**Caenorhabditis elegans C31C9.2 (D-3-phosphoglycerate dehydrogenase) [O17626]**

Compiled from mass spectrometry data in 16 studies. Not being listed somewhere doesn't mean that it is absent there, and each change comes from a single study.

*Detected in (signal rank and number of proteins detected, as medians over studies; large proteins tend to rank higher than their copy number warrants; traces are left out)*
- dauer larva — #190 of 3100 (1 study)
- larva — #200 of 3300 (1 study)
- whole animal — #240 of 2200 (3 studies, 140 to 330)
- young adult — #370 of 4900 (3 studies, 120 to 580)
- whole body — #510 of 5100 (3 studies, 420 to 640)
- whole organism — #450 of 3800 (3 studies, 400 to 710)
- adult worm — #350 of 2100 (1 study)
- gonad — #600 of 2500 (1 study)
- intestine — #820 of 2100 (1 study)

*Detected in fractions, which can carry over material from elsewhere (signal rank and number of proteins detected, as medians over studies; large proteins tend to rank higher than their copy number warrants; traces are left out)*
- whole-animal lysate, soluble fraction — #160 of 4000 (1 study)
- whole-animal lysate, insoluble fraction — #380 of 2700 (1 study)

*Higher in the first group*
- day 5 vs day 1 of adulthood, wild type [whole adult C. elegans worms]: 2.6-fold (n=4)
- daf-2(e1370) vs wild type, both at day 15 of adulthood [whole adult C. elegans worms]: 1.7-fold (n=4)

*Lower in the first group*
- adult day 10 vs adult day 1 [single whole adult Caenorhabditis elegans worms]: 3.3-fold (n=10)
- adult day 5 vs adult day 1 [single whole adult Caenorhabditis elegans worms]: 1.9-fold (n=11)
- adult day 10 vs adult day 5 [single whole adult Caenorhabditis elegans worms]: 1.8-fold (n=10)
- cisplatin (300 ug/ml, 6 h) vs untreated [1-day-old adult Caenorhabditis elegans wild-type worms]: 1.3-fold (n=4)

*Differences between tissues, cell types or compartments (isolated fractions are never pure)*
- gonad vs intestine [Caenorhabditis elegans]: 6-fold higher (n=3)